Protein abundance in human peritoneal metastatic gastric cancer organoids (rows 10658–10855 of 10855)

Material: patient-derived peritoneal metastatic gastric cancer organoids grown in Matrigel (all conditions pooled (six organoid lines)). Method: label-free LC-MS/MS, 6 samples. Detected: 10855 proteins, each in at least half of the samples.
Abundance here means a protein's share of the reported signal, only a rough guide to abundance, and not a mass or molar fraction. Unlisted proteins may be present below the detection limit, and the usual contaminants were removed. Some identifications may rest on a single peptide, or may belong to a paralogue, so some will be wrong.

| rank | gene name | protein name | amount (ppm) | seen in |
| --- | --- | --- | --- | --- |
| 10658 | STRADB | STE20-related kinase adapter protein beta | 0.62 | 5/6 |
| 10659 | MKRN3 | E3 ubiquitin-protein ligase makorin-3 | 0.61 | 3/6 |
| 10660 | ZNF354A | Zinc finger protein 354A | 0.61 | 3/6 |
| 10661 | AK4P3 |  | 0.61 | 3/6 |
| 10662 | JSRP1 | Junctional sarcoplasmic reticulum protein 1 | 0.61 | 3/6 |
| 10663 | ENPP2 | Autotaxin | 0.61 | 3/6 |
| 10664 | DCLRE1A | DNA cross-link repair 1A protein | 0.6 | 4/6 |
| 10665 | FSBP | Fibrinogen silencer-binding protein | 0.6 | 3/6 |
| 10666 | BTG3 | Protein BTG3 | 0.6 | 3/6 |
| 10667 | CELF2 | CUGBP Elav-like family member 2 | 0.6 | 3/6 |
| 10668 | LRFN1 | Leucine-rich repeat and fibronectin type III domain-containing protein 1 | 0.6 | 3/6 |
| 10669 | APLP1 | Amyloid beta precursor like protein 1 | 0.6 | 3/6 |
| 10670 | KIAA1328 | Protein hinderin | 0.6 | 3/6 |
| 10671 | IGFBP7 | Insulin-like growth factor-binding protein 7 | 0.59 | 3/6 |
| 10672 | PRSS33 | Serine protease 33 | 0.59 | 3/6 |
| 10673 | MYBPC3 | Myosin-binding protein C, cardiac-type | 0.59 | 3/6 |
| 10674 | MANEAL | Glycoprotein endo-alpha-1,2-mannosidase-like protein | 0.59 | 3/6 |
| 10675 | PTGER4 | Prostaglandin E2 receptor EP4 subtype | 0.59 | 3/6 |
| 10676 | SAMD10 | Sterile alpha motif domain-containing protein 10 | 0.59 | 6/6 |
| 10677 | JAG2 | Protein jagged-2 | 0.58 | 3/6 |
| 10678 | MB | Myoglobin | 0.58 | 3/6 |
| 10679 | COL6A5 | Collagen alpha-5(VI) chain | 0.58 | 3/6 |
| 10680 | NEURL1B | E3 ubiquitin-protein ligase NEURL1B | 0.58 | 3/6 |
| 10681 | ZNF614 | Zinc finger protein 614 | 0.58 | 3/6 |
| 10682 | TNKS2 | Poly [ADP-ribose] polymerase tankyrase-2 | 0.58 | 3/6 |
| 10683 | OGFRL1 | Opioid growth factor receptor-like protein 1 | 0.57 | 3/6 |
| 10684 | ZNF304 | Zinc finger protein 304 | 0.57 | 3/6 |
| 10685 | CACNA1A | Voltage-dependent P/Q-type calcium channel subunit alpha-1A | 0.57 | 3/6 |
| 10686 | MSANTD4 | Myb/SANT-like DNA-binding domain-containing protein 4 | 0.56 | 3/6 |
| 10687 | GIMAP2 | GTPase IMAP family member 2 | 0.56 | 4/6 |
| 10688 | ZNF600 | Zinc finger protein 600 | 0.56 | 3/6 |
| 10689 | TAF4B | Transcription initiation factor TFIID subunit 4B | 0.56 | 3/6 |
| 10690 | HINFP | Histone H4 transcription factor | 0.56 | 5/6 |
| 10691 | BPIFB4 | BPI fold-containing family B member 4 | 0.56 | 3/6 |
| 10692 | CEP68 | Centrosomal protein of 68 kDa | 0.56 | 3/6 |
| 10693 | NAIF1 | Nuclear apoptosis-inducing factor 1 | 0.56 | 5/6 |
| 10694 | CSKMT | Citrate synthase-lysine N-methyltransferase CSKMT, mitochondrial | 0.55 | 3/6 |
| 10695 | DGKI | Diacylglycerol kinase iota | 0.55 | 4/6 |
| 10696 | CDC14B | Dual specificity protein phosphatase CDC14B | 0.55 | 3/6 |
| 10697 | DENND5A | DENN domain-containing protein 5A | 0.55 | 3/6 |
| 10698 | ZNF764 | Zinc finger protein 764 | 0.55 | 3/6 |
| 10699 | ZSWIM1 | Zinc finger SWIM domain-containing protein 1 | 0.55 | 4/6 |
| 10700 | PAH | Phenylalanine-4-hydroxylase | 0.54 | 4/6 |
| 10701 | CFAP337 | Cilia- and flagella-associated protein 337 | 0.54 | 3/6 |
| 10702 | TMEM268 | Transmembrane protein 268 | 0.54 | 3/6 |
| 10703 | TGFB1I1 | Transforming growth factor beta-1-induced transcript 1 protein | 0.54 | 3/6 |
| 10704 | PIGP | Phosphatidylinositol N-acetylglucosaminyltransferase subunit P | 0.54 | 3/6 |
| 10705 | CBARP | Voltage-dependent calcium channel beta subunit-associated regulatory protein | 0.53 | 4/6 |
| 10706 | HDAC5 | Histone deacetylase 5 | 0.53 | 6/6 |
| 10707 | AATK | Serine/threonine-protein kinase LMTK1 | 0.53 | 4/6 |
| 10708 | PRKCG | Protein kinase C gamma type | 0.53 | 3/6 |
| 10709 | TRIM35 | E3 ubiquitin-protein ligase TRIM35 | 0.53 | 3/6 |
| 10710 | RNF8 | E3 ubiquitin-protein ligase RNF8 | 0.53 | 4/6 |
| 10711 | DMKN | Dermokine | 0.52 | 3/6 |
| 10712 | DLG4 | Disks large homolog 4 | 0.52 | 5/6 |
| 10713 | DEPDC7 | DEP domain-containing protein 7 | 0.52 | 3/6 |
| 10714 | GASK1A | Golgi-associated kinase 1A | 0.52 | 3/6 |
| 10715 | ATXN7L1 | Ataxin-7-like protein 1 | 0.52 | 3/6 |
| 10716 | ARMH4 | Armadillo-like helical domain-containing protein 4 | 0.52 | 4/6 |
| 10717 | EID2 | EP300-interacting inhibitor of differentiation 2 | 0.52 | 3/6 |
| 10718 | WDR5B | WD repeat-containing protein 5B | 0.52 | 4/6 |
| 10719 | ENPP5 | Ectonucleotide pyrophosphatase/phosphodiesterase family member 5 | 0.51 | 3/6 |
| 10720 | ANKRD20A4P | Putative ankyrin repeat domain-containing protein 20A4 | 0.51 | 3/6 |
| 10721 | DCAF17 | DDB1- and CUL4-associated factor 17 | 0.51 | 3/6 |
| 10722 | SLC35E4 | Solute carrier family 35 member E4 | 0.51 | 3/6 |
| 10723 | GPR35 | G-protein coupled receptor 35 | 0.51 | 3/6 |
| 10724 | SNAP25 | Synaptosomal-associated protein 25 | 0.51 | 5/6 |
| 10725 | CCNE2 | G1/S-specific cyclin-E2 | 0.5 | 3/6 |
| 10726 | CADM1 | Cell adhesion molecule 1 | 0.5 | 4/6 |
| 10727 | MEIS3P1 | Putative homeobox protein Meis3-like 1 | 0.5 | 3/6 |
| 10728 | TNFAIP8L1 | Tumor necrosis factor alpha-induced protein 8-like protein 1 | 0.5 | 3/6 |
| 10729 | FLRT2 | Leucine-rich repeat transmembrane protein FLRT2 | 0.49 | 3/6 |
| 10730 | TDRD1 | Tudor domain-containing protein 1 | 0.49 | 3/6 |
| 10731 | AMER1 | APC membrane recruitment protein 1 | 0.49 | 3/6 |
| 10732 | TTLL5 | Tubulin polyglutamylase TTLL5 | 0.49 | 4/6 |
| 10733 | MEF2C | Myocyte-specific enhancer factor 2C | 0.49 | 4/6 |
| 10734 | MLLT11 | Protein AF1q | 0.49 | 3/6 |
| 10735 | TMEM276 | Transmembrane protein 276 | 0.49 | 3/6 |
| 10736 | AKAP5 | A-kinase anchor protein 5 | 0.48 | 3/6 |
| 10737 | ZNF202 | Zinc finger protein 202 | 0.48 | 3/6 |
| 10738 | RAPGEF5 | Rap guanine nucleotide exchange factor 5 | 0.48 | 4/6 |
| 10739 | PLPP5 | Phospholipid phosphatase 5 | 0.48 | 3/6 |
| 10740 | CCDC125 | Coiled-coil domain-containing protein 125 | 0.48 | 3/6 |
| 10741 | TIMP4 | Metalloproteinase inhibitor 4 | 0.48 | 3/6 |
| 10742 | DSPP | Dentin sialophosphoprotein | 0.48 | 4/6 |
| 10743 | STAC3 | SH3 and cysteine-rich domain-containing protein 3 | 0.48 | 3/6 |
| 10744 | PTPRR | Receptor-type tyrosine-protein phosphatase R | 0.47 | 3/6 |
| 10745 | MAP3K13 | Mitogen-activated protein kinase kinase kinase 13 | 0.47 | 5/6 |
| 10746 | NELL2 | Protein kinase C-binding protein NELL2 | 0.46 | 3/6 |
| 10747 | NRGN | Neurogranin | 0.46 | 3/6 |
| 10748 | HARBI1 | Putative nuclease HARBI1 | 0.46 | 3/6 |
| 10749 | EXD3 | Exonuclease mut-7 homolog | 0.46 | 3/6 |
| 10750 | DISP1 | Protein dispatched homolog 1 | 0.45 | 4/6 |
| 10751 | DIXDC1 | Dixin | 0.45 | 3/6 |
| 10752 | FRMD6 | FERM domain-containing protein 6 | 0.45 | 3/6 |
| 10753 | MFSD2A | Sodium-dependent lysophosphatidylcholine symporter 1 | 0.45 | 3/6 |
| 10754 | TNFRSF14 | Tumor necrosis factor receptor superfamily member 14 | 0.45 | 3/6 |
| 10755 | DBP | D site-binding protein | 0.44 | 3/6 |
| 10756 | PPARA | Peroxisome proliferator-activated receptor alpha | 0.44 | 3/6 |
| 10757 | MSX2 | Homeobox protein MSX-2 | 0.44 | 3/6 |
| 10758 | ELFN1 | Protein ELFN1 | 0.44 | 3/6 |
| 10759 | GFPT2 | Glutamine--fructose-6-phosphate aminotransferase [isomerizing] 2 | 0.44 | 3/6 |
| 10760 | TMEM176A | Transmembrane protein 176A | 0.44 | 3/6 |
| 10761 | TM6SF2 | Transmembrane 6 superfamily member 2 | 0.43 | 3/6 |
| 10762 | JOSD2 | Josephin-2 | 0.43 | 3/6 |
| 10763 | KLHL24 | Kelch-like protein 24 | 0.43 | 3/6 |
| 10764 | MARVELD1 | MARVEL domain-containing protein 1 | 0.43 | 3/6 |
| 10765 | SEPTIN1 | Septin-1 | 0.43 | 3/6 |
| 10766 | CCDC149 | Coiled-coil domain-containing protein 149 | 0.43 | 3/6 |
| 10767 | SNAPC5 | snRNA-activating protein complex subunit 5 | 0.42 | 3/6 |
| 10768 | RDH16 | Retinol dehydrogenase 16 | 0.42 | 3/6 |
| 10769 | WFDC2 | WAP four-disulfide core domain protein 2 | 0.41 | 5/6 |
| 10770 | MTLN | Mitoregulin | 0.41 | 3/6 |
| 10771 | ZNF211 | Zinc finger protein 211 | 0.41 | 3/6 |
| 10772 | ARF3 | ADP-ribosylation factor 3 | 0.41 | 3/6 |
| 10773 | TCF19 | Transcription factor 19 | 0.4 | 3/6 |
| 10774 | SPINK4 | Serine protease inhibitor Kazal-type 4 | 0.4 | 3/6 |
| 10775 | TMEM170A | Transmembrane protein 170A | 0.4 | 5/6 |
| 10776 | DNAJC28 | DnaJ homolog subfamily C member 28 | 0.4 | 4/6 |
| 10777 | ZNF205 | Transcriptional repressor RHIT | 0.39 | 4/6 |
| 10778 | DUSP16 | Dual specificity protein phosphatase 16 | 0.39 | 3/6 |
| 10779 | CLTRN | Collectrin | 0.38 | 3/6 |
| 10780 | FAAP20 | Fanconi anemia core complex-associated protein 20 | 0.38 | 3/6 |
| 10781 | TIAM2 | Rho guanine nucleotide exchange factor TIAM2 | 0.38 | 4/6 |
| 10782 | C22orf39 | Synaptic plasticity regulator PANTS | 0.38 | 6/6 |
| 10783 | ZNF136 | Zinc finger protein 136 | 0.37 | 3/6 |
| 10784 | PPM1J | Protein phosphatase 1J | 0.37 | 4/6 |
| 10785 | SYDE2 | Rho GTPase-activating protein SYDE2 | 0.37 | 3/6 |
| 10786 | BBS9 | Protein PTHB1 | 0.37 | 3/6 |
| 10787 | CCDC154 | Coiled-coil domain-containing protein 154 | 0.37 | 3/6 |
| 10788 | BICDL1 | BICD family-like cargo adapter 1 | 0.36 | 3/6 |
| 10789 | PKIB | cAMP-dependent protein kinase inhibitor beta | 0.36 | 3/6 |
| 10790 | ANKRD9 | Ankyrin repeat domain-containing protein 9 | 0.36 | 3/6 |
| 10791 | CHI3L1 | Chitinase-3-like protein 1 | 0.35 | 4/6 |
| 10792 | ZNF142 | Zinc finger protein 142 | 0.35 | 3/6 |
| 10793 | RARA | Retinoic acid receptor alpha | 0.35 | 3/6 |
| 10794 | E2F8 | Transcription factor E2F8 | 0.35 | 3/6 |
| 10795 | NOVA1 | RNA-binding protein Nova-1 | 0.35 | 3/6 |
| 10796 | BMT2 |  | 0.34 | 3/6 |
| 10797 | STK40 | Serine/threonine-protein kinase 40 | 0.34 | 4/6 |
| 10798 | DENND2A | DENN domain-containing protein 2A | 0.34 | 4/6 |
| 10799 | ZSCAN5A | Zinc finger and SCAN domain-containing protein 5A | 0.34 | 3/6 |
| 10800 | MT1L | Metallothionein-1L | 0.33 | 4/6 |
| 10801 | ASTN2 | Astrotactin-2 | 0.33 | 4/6 |
| 10802 | CAMTA1 | Calmodulin-binding transcription activator 1 | 0.33 | 3/6 |
| 10803 | SMIM11 | Small integral membrane protein 11 | 0.33 | 4/6 |
| 10804 | BNIPL | Bcl-2/adenovirus E1B 19 kDa-interacting protein 2-like protein | 0.33 | 4/6 |
| 10805 | MTHFD2L | Bifunctional methylenetetrahydrofolate dehydrogenase/cyclohydrolase 2, mitochondrial | 0.33 | 4/6 |
| 10806 | TRIM39 | E3 ubiquitin-protein ligase TRIM39 | 0.33 | 3/6 |
| 10807 | DISP2 | Protein dispatched homolog 2 | 0.33 | 3/6 |
| 10808 | SEPTIN5 | Septin-5 | 0.32 | 3/6 |
| 10809 | FREM1 | FRAS1-related extracellular matrix protein 1 | 0.31 | 3/6 |
| 10810 | HOXC9 | Homeobox protein Hox-C9 | 0.3 | 3/6 |
| 10811 | BORA | Protein aurora borealis | 0.3 | 3/6 |
| 10812 | IRX2 | Iroquois-class homeodomain protein IRX-2 | 0.3 | 3/6 |
| 10813 | ATG10 | Ubiquitin-like-conjugating enzyme ATG10 | 0.3 | 3/6 |
| 10814 | OSER1 | Oxidative stress-responsive serine-rich protein 1 | 0.3 | 3/6 |
| 10815 | LOC122539214 | KRAB domain-containing protein | 0.29 | 3/6 |
| 10816 | ARHGEF17 | Rho guanine nucleotide exchange factor 17 | 0.29 | 3/6 |
| 10817 | ANXA8/ANXA8L1 | Annexin A8 | 0.28 | 3/6 |
| 10818 | KCTD17 | BTB/POZ domain-containing protein KCTD17 | 0.28 | 3/6 |
| 10819 | HOXC6 | Homeobox protein Hox-C6 | 0.28 | 3/6 |
| 10820 | CRMP1 | Dihydropyrimidinase-related protein 1 | 0.27 | 3/6 |
| 10821 | NR1I2 | Nuclear receptor subfamily 1 group I member 2 | 0.27 | 3/6 |
| 10822 | SLC16A10 | Monocarboxylate transporter 10 | 0.27 | 3/6 |
| 10823 | KDELR2 | ER lumen protein-retaining receptor 2 | 0.27 | 4/6 |
| 10824 | TNFRSF19 | Tumor necrosis factor receptor superfamily member 19 | 0.26 | 3/6 |
| 10825 | CCDC102A | Coiled-coil domain-containing protein 102A | 0.26 | 3/6 |
| 10826 | CCL28 | C-C motif chemokine 28 | 0.26 | 4/6 |
| 10827 | JDP2 | Jun dimerization protein 2 | 0.25 | 3/6 |
| 10828 | LPAR1 | Lysophosphatidic acid receptor 1 | 0.25 | 3/6 |
| 10829 | ZNF702P | Putative zinc finger protein 702 | 0.25 | 3/6 |
| 10830 | NBDY | Negative regulator of P-body association | 0.25 | 3/6 |
| 10831 | ADPRHL1 | Inactive ADP-ribosyltransferase ARH2 | 0.24 | 3/6 |
| 10832 | CARNS1 | Carnosine synthase 1 | 0.24 | 3/6 |
| 10833 | ZNF468 | Zinc finger protein 468 | 0.24 | 3/6 |
| 10834 | MTSS1 | Protein MTSS 1 | 0.22 | 3/6 |
| 10835 | GLI4 | Zinc finger protein GLI4 | 0.22 | 3/6 |
| 10836 | ATP10D | Phospholipid-transporting ATPase VD | 0.22 | 3/6 |
| 10837 | ZNF525 | Zinc finger protein 525 | 0.21 | 3/6 |
| 10838 | PSTK | L-seryl-tRNA(Sec) kinase | 0.21 | 3/6 |
| 10839 | IGHD | Immunoglobulin heavy constant delta | 0.21 | 3/6 |
| 10840 | ZBTB34 | Zinc finger and BTB domain-containing protein 34 | 0.2 | 3/6 |
| 10841 | NRXN1 |  | 0.2 | 3/6 |
| 10842 | BEX2 | Protein BEX2 | 0.19 | 3/6 |
| 10843 | SIRT4 | NAD-dependent protein lipoamidase sirtuin-4, mitochondrial | 0.19 | 3/6 |
| 10844 | MMP24OS | Protein MMP24OS | 0.18 | 4/6 |
| 10845 | MR1 | Major histocompatibility complex class I-related protein 1 | 0.18 | 3/6 |
| 10846 | IQANK1 | IQ motif and ankyrin repeat domain-containing protein 1 | 0.18 | 3/6 |
| 10847 | ATOSB | Atos homolog protein B | 0.17 | 3/6 |
| 10848 | KCNN3 | Small conductance calcium-activated potassium channel protein 3 | 0.14 | 3/6 |
| 10849 | C1orf53 | Uncharacterized protein C1orf53 | 0.14 | 3/6 |
| 10850 | PDIK1L | Serine/threonine-protein kinase PDIK1L | 0.14 | 3/6 |
| 10851 | TOGARAM1 | TOG array regulator of axonemal microtubules protein 1 | 0.13 | 3/6 |
| 10852 | ZNF213 | Zinc finger protein 213 | 0.11 | 3/6 |
| 10853 | GOLGA8IP | Putative golgin subfamily A member 8I | 0.11 | 3/6 |
| 10854 | CERCAM | Inactive glycosyltransferase 25 family member 3 | 0.1 | 3/6 |
| 10855 | SFTA2 | Surfactant-associated protein 2 | 0.081 | 3/6 |